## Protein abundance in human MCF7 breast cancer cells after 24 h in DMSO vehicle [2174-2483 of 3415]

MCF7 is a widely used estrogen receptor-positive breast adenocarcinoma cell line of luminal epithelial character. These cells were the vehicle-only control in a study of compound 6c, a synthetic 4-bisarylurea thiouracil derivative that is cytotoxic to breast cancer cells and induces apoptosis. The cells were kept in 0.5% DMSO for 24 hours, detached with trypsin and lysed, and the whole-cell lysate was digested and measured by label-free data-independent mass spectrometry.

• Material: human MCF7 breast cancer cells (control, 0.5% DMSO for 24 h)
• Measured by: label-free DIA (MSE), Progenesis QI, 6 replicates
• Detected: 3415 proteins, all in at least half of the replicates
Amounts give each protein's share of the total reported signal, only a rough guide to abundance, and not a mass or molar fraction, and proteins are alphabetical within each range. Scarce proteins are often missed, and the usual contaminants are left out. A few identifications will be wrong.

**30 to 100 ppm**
• ACSBG2 – Long-chain-fatty-acid--CoA ligase ACSBG2
• ADAM10 – Disintegrin and metalloproteinase domain-containing protein 10
• ADCK2 – Uncharacterized aarF domain-containing protein kinase 2
• ADSS2 – Adenylosuccinate synthetase isozyme 2
• ALDH1A3 – Retinaldehyde dehydrogenase 3
• ALDH5A1 – Succinate-semialdehyde dehydrogenase, mitochondrial
• ANKS3 – Ankyrin repeat and SAM domain-containing protein 3
• AOAH – Acyloxyacyl hydrolase
• ARSL – Arylsulfatase L
• ATP2B3 – Plasma membrane calcium-transporting ATPase 3
• B4GALT1 – Beta-1,4-galactosyltransferase 1
• BCS1L – Mitochondrial chaperone BCS1
• BIRC3 – Baculoviral IAP repeat-containing protein 3
• BNC2 – Zinc finger protein basonuclin-2
• BRIP1 – Fanconi anemia group J protein
• BTNL2 – Butyrophilin-like protein 2
• C17orf75 – Protein Njmu-R1
• CACNA1D – Voltage-dependent L-type calcium channel subunit alpha-1D
• CAGE1 – Cancer-associated gene 1 protein
• CCDC7 – Coiled-coil domain-containing protein 7
• CEP135 – Centrosomal protein of 135 kDa
• CEP19 – Centrosomal protein of 19 kDa
• CLSTN3 – Calsyntenin-3
• CSNK1A1L – Casein kinase I isoform alpha-like
• CTBP2 – C-terminal-binding protein 2
• DCTN1 – Dynactin subunit 1
• DIS3L2 – DIS3-like exonuclease 2
• DKC1 – H/ACA ribonucleoprotein complex subunit DKC1
• DNM1L – Dynamin-1-like protein
• DPF1 – Zinc finger protein neuro-d4
• DUOX1 – Dual oxidase 1
• ELAC2 – Zinc phosphodiesterase ELAC protein 2
• ELL – RNA polymerase II elongation factor ELL
• ELMO3 – Engulfment and cell motility protein 3
• EPHB1 – Ephrin type-B receptor 1
• EPHB4 – Ephrin type-B receptor 4
• EXOSC3 – Exosome complex component RRP40
• FRMPD3 – FERM and PDZ domain-containing protein 3
• GOLGA8O/GOLGA8N/GOLGA8Q/… – Golgin subfamily A member 8O
• GPAM – Glycerol-3-phosphate acyltransferase 1, mitochondrial
• GYS1 – Glycogen [starch] synthase, muscle
• HEBP1 – Heme-binding protein 1
• HEBP2 – Heme-binding protein 2
• HSP90AB3P – Putative heat shock protein HSP 90-beta-3
• ITGA2 – Integrin alpha-2
• JADE1 – Protein Jade-1
• KCNQ4 – Potassium voltage-gated channel subfamily KQT member 4
• KDELR1 – ER lumen protein-retaining receptor 1
• KDM5B – Lysine-specific demethylase 5B
• KDM5C – Lysine-specific demethylase 5C
• KDR – Vascular endothelial growth factor receptor 2
• KIF1B – Kinesin-like protein KIF1B
• KIF6 – Kinesin-like protein KIF6
• KLHL10 – Kelch-like protein 10
• LMAN1 – Protein ERGIC-53
• LRBA – Lipopolysaccharide-responsive and beige-like anchor protein
• MAP3K19 – Mitogen-activated protein kinase kinase kinase 19
• MARK4 – MAP/microtubule affinity-regulating kinase 4
• MLEC – Malectin
• MON2 – Protein MON2 homolog
• MPI – Mannose-6-phosphate isomerase
• MRPL9 – Large ribosomal subunit protein bL9m
• MT-ATP6 – ATP synthase F(0) complex subunit a
• MYG1 – MYG1 exonuclease
• MYH15 – Myosin-15
• N4BP1 – NEDD4-binding protein 1
• NAA16 – N-alpha-acetyltransferase 16, NatA auxiliary subunit
• NECTIN4 – Nectin-4
• NR3C2 – Mineralocorticoid receptor
• NRCAM – Neuronal cell adhesion molecule
• ODF2L – Protein BCAP
• PCID2 – PCI domain-containing protein 2
• PCYT2 – Ethanolamine-phosphate cytidylyltransferase
• PFAS – Phosphoribosylformylglycinamidine synthase
• PFKM – ATP-dependent 6-phosphofructokinase, muscle type
• PKLR – Pyruvate kinase PKLR
• PKN2 – Serine/threonine-protein kinase N2
• PLCH2 – 1-phosphatidylinositol 4,5-bisphosphate phosphodiesterase eta-2
• PLXNA2 – Plexin-A2
• PPP2R1B – Serine/threonine-protein phosphatase 2A 65 kDa regulatory subunit A beta isoform
• PPP2R5A – Serine/threonine-protein phosphatase 2A 56 kDa regulatory subunit alpha isoform
• PPP2R5C – Serine/threonine-protein phosphatase 2A 56 kDa regulatory subunit gamma isoform
• PRKAA2 – 5'-AMP-activated protein kinase catalytic subunit alpha-2
• PRKCB – Protein kinase C beta type
• PSMD7 – 26S proteasome non-ATPase regulatory subunit 7
• PTK7 – Inactive tyrosine-protein kinase 7
• PUF60 – Poly(U)-binding-splicing factor PUF60
• PYGL – Glycogen phosphorylase, liver form
• RAB30 – Ras-related protein Rab-30
• RASD1 – Dexamethasone-induced Ras-related protein 1
• RBM28 – RNA-binding protein 28
• RFC1 – Replication factor C subunit 1
• RIN2 – Ras and Rab interactor 2
• RPF2 – Ribosome production factor 2 homolog
• RPS19 – Small ribosomal subunit protein eS19
• SF3B6 – Splicing factor 3B subunit 6
• SLC25A31 – ADP/ATP translocase 4
• SLC25A4 – ADP/ATP translocase 1
• SLC30A9 – Proton-coupled zinc antiporter SLC30A9, mitochondrial
• SMC4 – Structural maintenance of chromosomes protein 4
• SNX2 – Sorting nexin-2
• SPAG5 – Sperm-associated antigen 5
• SPATA7 – Spermatogenesis-associated protein 7
• SPTB – Spectrin beta chain, erythrocytic
• STRC/STRCP1 – Stereocilin
• STX5 – Syntaxin-5
• SUCLA2 – Succinate--CoA ligase [ADP-forming] subunit beta, mitochondrial
• SUN1 – SUN domain-containing protein 1
• SUPT6H – Transcription elongation factor SPT6
• TECTA – Alpha-tectorin
• TET1 – Methylcytosine dioxygenase TET1
• TIA1 – Cytotoxic granule associated RNA binding protein TIA1
• TKFC – Triokinase/FMN cyclase
• TMEM161A – Transmembrane protein 161A
• TMX2 – Thioredoxin-related transmembrane protein 2
• UBE4B – Ubiquitin conjugation factor E4 B
• VEPH1 – Ventricular zone-expressed PH domain-containing protein homolog 1
• ZFC3H1 – Zinc finger C3H1 domain-containing protein
• ZNF723 – Zinc finger protein 723

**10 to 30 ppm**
• ACO1 – Cytoplasmic aconitate hydratase
• ACTR3B/ACTR3C – Actin-related protein 3B
• ADAMTS8 – A disintegrin and metalloproteinase with thrombospondin motifs 8
• ADCY8 – Adenylate cyclase type 8
• ADGB – Androglobin
• AHCYL2 – Adenosylhomocysteinase 3
• AIFM1 – Apoptosis-inducing factor 1, mitochondrial
• AKR1C3 – Aldo-keto reductase family 1 member C3
• ANGPT1 – Angiopoietin-1
• ANKRD36C – Ankyrin repeat domain-containing protein 36C
• ANKZF1 – tRNA endonuclease ANKZF1
• ANO6 – Anoctamin-6
• AP1M2 – AP-1 complex subunit mu-2
• ARHGAP33 – Rho GTPase-activating protein 33
• ARPC1A – Actin-related protein 2/3 complex subunit 1A
• ARPC4-TTLL3 – Protein ARPC4-TTLL3
• ATG7 – Ubiquitin-like modifier-activating enzyme ATG7
• ATP8B1 – Phospholipid-transporting ATPase IC
• AXIN1 – Axin-1
• BCKDHB – 2-oxoisovalerate dehydrogenase subunit beta, mitochondrial
• BCKDK – Branched-chain alpha-ketoacid dehydrogenase kinase
• CCDC14 – Coiled-coil domain-containing protein 14
• CDC16 – Cell division cycle protein 16 homolog
• CDC23 – Cell division cycle protein 23 homolog
• CHD5 – Chromodomain-helicase-DNA-binding protein 5
• CHP1 – Calcineurin B homologous protein 1
• CNNM4 – Metal transporter CNNM4
• CNTRL – Centriolin
• COBLL1 – Cordon-bleu protein-like 1
• COX15 – Heme A synthase COX15
• COX7C – Cytochrome c oxidase subunit 7C, mitochondrial
• CPOX – Oxygen-dependent coproporphyrinogen-III oxidase, mitochondrial
• CSTF3 – Cleavage stimulation factor subunit 3
• CTNNB1 – Catenin beta-1
• CTPS2 – CTP synthase 2
• CTSB – Cathepsin B
• CTSS – Cathepsin S
• CUL3 – Cullin-3
• CUL4A – Cullin-4A
• DCAF5 – DDB1- and CUL4-associated factor 5
• DDX11/DDX11L8/DDX12P – ATP-dependent DNA helicase DDX11
• DENND5B – DENN domain-containing protein 5B
• DTNB – Dystrobrevin beta
• DYNC1I2 – Cytoplasmic dynein 1 intermediate chain 2
• EPM2AIP1 – EPM2A-interacting protein 1
• ERCC6L2 – DNA excision repair protein ERCC-6-like 2
• ERICH3 – Glutamate-rich protein 3
• ERLEC1 – Endoplasmic reticulum lectin 1
• ETFDH – Electron transfer flavoprotein-ubiquinone oxidoreductase, mitochondrial
• EXOC8 – Exocyst complex component 8
• FAM135B – Protein FAM135B
• FAM136A – Protein FAM136A
• FBXW10B – F-box and WD repeat domain containing protein 10B
• FLII – Protein flightless-1 homolog
• FMNL1 – Formin-like protein 1
• GABBR2 – Gamma-aminobutyric acid type B receptor subunit 2
• GFPT2 – Glutamine--fructose-6-phosphate aminotransferase [isomerizing] 2
• GNAO1 – Guanine nucleotide-binding protein G(o) subunit alpha
• GNB4 – Guanine nucleotide-binding protein subunit beta-4
• GPHN – Gephyrin
• GREB1 – Protein GREB1
• GRK2 – Beta-adrenergic receptor kinase 1
• GRWD1 – Glutamate-rich WD repeat-containing protein 1
• HARS2 – Histidine--tRNA ligase, mitochondrial
• HDAC4 – Histone deacetylase 4
• HECW2 – E3 ubiquitin-protein ligase HECW2
• HERC1 – Probable E3 ubiquitin-protein ligase HERC1
• HNRNPLL – Heterogeneous nuclear ribonucleoprotein L-like
• HSP90AA2P – Heat shock protein HSP 90-alpha A2
• IBTK – Inhibitor of Bruton tyrosine kinase
• INTS11 – Integrator complex subunit 11
• INTS14 – Integrator complex subunit 14
• IQGAP2 – Ras GTPase-activating-like protein IQGAP2
• ISCA1 – Iron-sulfur cluster assembly 1 homolog, mitochondrial
• KCNIP2 – A-type potassium channel modulatory protein KCNIP2
• KDM2B – Lysine-specific demethylase 2B
• KGD4 – Alpha-ketoglutarate dehydrogenase component 4
• KIAA1671 – Uncharacterized protein KIAA1671
• KIF3C – Kinesin-like protein KIF3C
• KIF4B – Chromosome-associated kinesin KIF4B
• KLHL24 – Kelch-like protein 24
• LANCL1 – Glutathione S-transferase LANCL1
• LARP7 – La-related protein 7
• LDHB – L-lactate dehydrogenase B chain
• LMO3 – LIM domain only protein 3
• LRRC9 – Leucine-rich repeat-containing protein 9
• LRRK2 – Leucine-rich repeat serine/threonine-protein kinase 2
• LUC7L – Putative RNA-binding protein Luc7-like 1
• LYAR – Cell growth-regulating nucleolar protein
• MACROD1 – ADP-ribose glycohydrolase MACROD1
• MAP3K11 – Mitogen-activated protein kinase kinase kinase 11
• MAP3K12 – Mitogen-activated protein kinase kinase kinase 12
• MAP3K4 – Mitogen-activated protein kinase kinase kinase 4
• MAP4K3 – Mitogen-activated protein kinase kinase kinase kinase 3
• MDC1 – Mediator of DNA damage checkpoint protein 1
• MED14 – Mediator of RNA polymerase II transcription subunit 14
• MELK – Maternal embryonic leucine zipper kinase
• METAP1 – Methionine aminopeptidase 1
• METTL13 – eEF1A lysine and N-terminal methyltransferase
• MMS19 – MMS19 nucleotide excision repair protein homolog
• MRPS22 – Small ribosomal subunit protein mS22
• MRPS7 – Small ribosomal subunit protein uS7m
• MSL1 – Male-specific lethal 1 homolog
• MTTP – Microsomal triglyceride transfer protein large subunit
• MYH13 – Myosin-13
• MYH8 – Myosin-8
• NDUFA9 – NADH dehydrogenase [ubiquinone] 1 alpha subcomplex subunit 9, mitochondrial
• NEFM – Neurofilament medium polypeptide
• NMT1 – Glycylpeptide N-tetradecanoyltransferase 1
• NNT – NAD(P) transhydrogenase, mitochondrial
• NOC4L – Nucleolar complex protein 4 homolog
• NRP1 – Neuropilin-1
• ODF2 – Outer dense fiber protein 2
• ORC3 – Origin recognition complex subunit 3
• PAPOLA – Poly(A) polymerase alpha
• PCBD2 – Pterin-4-alpha-carbinolamine dehydratase 2
• PDILT – Protein disulfide-isomerase-like protein of the testis
• PEX5L – PEX5-related protein
• PIH1D1 – PIH1 domain-containing protein 1
• PLXNA4 – Plexin-A4
• PMVK – Phosphomevalonate kinase
• POLG – DNA polymerase subunit gamma-1
• POLN – DNA polymerase nu
• PPIP5K2 – Inositol hexakisphosphate and diphosphoinositol-pentakisphosphate kinase 2
• PRKACG – cAMP-dependent protein kinase catalytic subunit gamma
• PTPRF – Receptor-type tyrosine-protein phosphatase F
• QSOX2 – Sulfhydryl oxidase 2
• RAD21 – Double-strand-break repair protein rad21 homolog
• RAPGEF6 – Rap guanine nucleotide exchange factor 6
• RBM10 – RNA-binding protein 10
• RBM19 – Probable RNA-binding protein 19
• RBM6 – RNA-binding protein 6
• RIMS2 – Regulating synaptic membrane exocytosis protein 2
• RNF20 – E3 ubiquitin-protein ligase BRE1A
• RPS6KA3/RPS6KA6 – Ribosomal protein S6 kinase alpha-3
• SATB2 – DNA-binding protein SATB2
• SEC16A – Protein transport protein sec16
• SETD2 – Histone-lysine N-methyltransferase SETD2
• SH3RF3 – E3 ubiquitin-protein ligase SH3RF3
• SHOC1 – Protein shortage in chiasmata 1 ortholog
• SIGMAR1 – Sigma non-opioid intracellular receptor 1
• SIN3A – Paired amphipathic helix protein Sin3a
• SKIC2 – Superkiller complex protein 2
• SKIC3 – Superkiller complex protein 3
• SMARCAD1 – SWI/SNF-related matrix-associated actin-dependent regulator of chromatin subfamily A containing DEAD/H box 1
• SMARCAL1 – SWI/SNF-related matrix-associated actin-dependent regulator of chromatin subfamily A-like protein 1
• SMYD5 – Protein-lysine N-trimethyltransferase SMYD5
• SNX14 – Sorting nexin-14
• SNX19 – Sorting nexin-19
• SNX3 – Sorting nexin-3
• SORT1 – Sortilin
• SOS2 – Son of sevenless homolog 2
• SPATA13 – Spermatogenesis-associated protein 13
• SPCS1 – Microsomal signal peptidase 12 kDa subunit
• SRSF4 – Serine/arginine-rich splicing factor 4
• STAT3 – Signal transducer and activator of transcription 3
• STK25 – Serine/threonine-protein kinase 25
• SVIL – Supervillin
• SWAP70 – Switch-associated protein 70
• TACC1 – Transforming acidic coiled-coil-containing protein 1
• TAF4 – Transcription initiation factor TFIID subunit 4
• TATDN2 – 3'-5' RNA nuclease TATDN2
• TBC1D2 – TBC1 domain family member 2A
• TBC1D8B – TBC1 domain family member 8B
• TCEAL4/TCEAL2 – Transcription elongation factor A protein-like 4
• TDRD6 – Tudor domain-containing protein 6
• TFAM – Transcription factor A, mitochondrial
• TMED1 – Transmembrane emp24 domain-containing protein 1
• TOR1AIP2 – Torsin-1A-interacting protein 2
• TRAPPC3L – Trafficking protein particle complex subunit 3-like protein
• TSGA10 – Testis-specific gene 10 protein
• TUBGCP2 – Gamma-tubulin complex component 2
• TXNDC11 – Thioredoxin domain-containing protein 11
• TXNRD2 – Thioredoxin reductase 2, mitochondrial
• UBE2C – Ubiquitin-conjugating enzyme E2 C
• USP31 – Ubiquitin carboxyl-terminal hydrolase 31
• USP32 – Ubiquitin carboxyl-terminal hydrolase 32
• UTP14A – U3 small nucleolar RNA-associated protein 14 homolog A
• UTP14C – U3 small nucleolar RNA-associated protein 14 homolog C
• VAC14 – Protein VAC14 homolog
• VPS26A – Vacuolar protein sorting-associated protein 26A
• VPS28 – Vacuolar protein sorting-associated protein 28 homolog
• VPS52 – Vacuolar protein sorting-associated protein 52 homolog
• WDR36 – WD repeat-containing protein 36
• WDR5 – WD repeat-containing protein 5
• WDR97 – WD repeat-containing protein 97
• WSCD1 – Sialate:O-sulfotransferase 1
• ZFPM2 – Zinc finger protein ZFPM2
• ZFR – Zinc finger RNA-binding protein
• ZMYM1 – Zinc finger MYM-type protein 1
• ZNF562 – Zinc finger protein 562